Rhodotorula toruloides RHTO_00520 (Uncharacterized protein)

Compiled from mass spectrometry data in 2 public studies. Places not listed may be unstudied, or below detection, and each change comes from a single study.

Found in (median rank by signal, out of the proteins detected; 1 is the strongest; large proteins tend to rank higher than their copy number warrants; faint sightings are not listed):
* cultured cells  rank 1300 of 2600 (2 studies)

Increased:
* 120 h stationary phase vs 48 h exponential phase [Rhodotorula toruloides cells grown on xylose in batch bioreactors]: 1.5-fold (n=3)
* 168 h late stationary phase vs 48 h exponential phase [Rhodotorula toruloides cells grown on xylose in batch bioreactors]: 1.6-fold (n=3)